## trim29, tripartite motif-containing protein 29 isoform X2, Xenopus tropicalis

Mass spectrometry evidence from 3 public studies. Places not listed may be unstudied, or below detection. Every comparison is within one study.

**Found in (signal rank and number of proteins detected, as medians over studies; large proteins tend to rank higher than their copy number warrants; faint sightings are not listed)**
toe tip with claw; rank 79 of 2100 (1 study)
toe tip; rank 120 of 2300 (1 study)
back skin; rank 260 of 2100 (1 study)
stratum corneum; rank 150 of 290 (1 study)
embryo; rank 660 of 1900 (1 study)

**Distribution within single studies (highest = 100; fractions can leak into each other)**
toe tip with claw 100, toe tip 59, back skin 21

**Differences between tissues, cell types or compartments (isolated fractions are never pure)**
Xenopus tropicalis; clawed inner toe tips vs back skin: 3.6× higher (n=3)